Trypanosoma brucei Tb927.11.9910 – Domain of unknown function (DUF3846)/TPR repeat, putative [Tb927.11.9910:mRNA-p1]

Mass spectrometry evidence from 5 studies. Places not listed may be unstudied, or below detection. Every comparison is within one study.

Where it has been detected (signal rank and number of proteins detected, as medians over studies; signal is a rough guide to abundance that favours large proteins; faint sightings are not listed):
• bloodstream form  #980 of 3900 (1 study)
• cultured cells  #1200 of 3700 (4 studies, 250 to 2200)

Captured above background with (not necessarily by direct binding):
• CARP3-BirA* proximity labelling vs control [streptavidin pull-downs from Trypanosoma brucei bloodstream forms]: quantified only in CARP3-BirA* (n=3)